**Rhomboid-like protein 19 (RBL19), Arabidopsis thaliana [Q8LF05]**

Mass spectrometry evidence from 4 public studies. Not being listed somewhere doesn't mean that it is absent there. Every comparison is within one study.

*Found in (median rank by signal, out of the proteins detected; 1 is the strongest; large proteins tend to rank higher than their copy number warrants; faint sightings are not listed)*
* seed | #3200 of 7800 (1 study)
* whole plant | #6600 of 10000 (1 study)

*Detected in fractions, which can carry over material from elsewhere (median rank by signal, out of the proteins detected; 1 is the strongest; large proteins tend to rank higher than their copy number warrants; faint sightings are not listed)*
* root, plasma membrane | #820 of 4800 (1 study)
* seed, polysomes | #1400 of 5300 (1 study)

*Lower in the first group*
* imbibed (48 h) vs after-ripened seeds, monosomal fraction — seeds of Arabidopsis thaliana accession Cvi-0 — 3.9-fold (n=3)